Rattus norvegicus Gfer – FAD-linked sulfhydryl oxidase ALR

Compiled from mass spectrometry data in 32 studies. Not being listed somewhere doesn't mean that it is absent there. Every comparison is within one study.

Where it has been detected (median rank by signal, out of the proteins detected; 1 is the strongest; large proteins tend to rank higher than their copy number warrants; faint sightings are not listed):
  cerebral cortex	#1400 of 3900 (1 study)
  kidney	#2400 of 7600 (2 studies, 2200 to 2600)
  lateral septum	#1700 of 3800 (1 study)
  liver	#1800 of 3600 (8 studies, middle half 1800 to 1900)
  neurointermediate lobe of pituitary	#3100 of 7400 (2 studies, 2300 to 4000)
  heart	#2500 of 4600 (5 studies, 2300 to 4100)
  kidney tubules	#2900 of 5900 (1 study)
  submandibular gland	#2600 of 4700 (1 study)
  nucleus accumbens	#3000 of 5900 (2 studies, 2100 to 3800)
  spinal cord	#3200 of 5500 (2 studies, 2500 to 3800)
  glomerulus	#3300 of 6200 (1 study)
  frontal cortex	#3300 of 5800 (2 studies, 3100 to 3500)
  right ventricle	#3200 of 5300 (1 study)
  hippocampus	#4400 of 8900 (2 studies, 4200 to 4500)
  left ventricle	#3500 of 5400 (1 study)
  left atrium	#3800 of 5600 (1 study)
  bone marrow mesenchymal stromal cells	#4400 of 7300 (1 study)

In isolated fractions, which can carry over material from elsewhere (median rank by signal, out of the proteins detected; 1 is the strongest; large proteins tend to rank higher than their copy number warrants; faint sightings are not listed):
  liver, microsomes	#1200 of 5400 (1 study)

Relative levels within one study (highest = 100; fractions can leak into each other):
  angiotumoroids 100, microvascular fragment spheroids 49, tumor cell spheroids 35

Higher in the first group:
  angiotumoroid (tumor cells plus microvascular fragments) vs tumor cell spheroid — angiotumoroids of primary rat breast tumor cells co-cultured with adipose-derived microvascular fragments in low-attachment culture vs spheroids of primary rat breast tumor cells grown in low-attachment culture — 2.9x (n=4)
  angiotumoroid (tumor cells plus microvascular fragments) vs microvascular fragment spheroid — angiotumoroids of primary rat breast tumor cells co-cultured with adipose-derived microvascular fragments in low-attachment culture vs spheroids of rat adipose-derived microvascular fragments grown in low-attachment culture — 2x (n=4)
  3 days of differentiation vs undifferentiated myoblasts — membrane-enriched fraction of rat L6 myoblast cell line differentiated into myotubes — 1.6x (n=3)
  7-day myotubes vs undifferentiated myoblasts — membrane-enriched fraction of rat L6 myoblast cell line differentiated into myotubes — 1.4x (n=3)

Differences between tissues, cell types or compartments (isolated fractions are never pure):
  right atrium vs right ventricle — heart tissue of rats — 2x lower (n=3)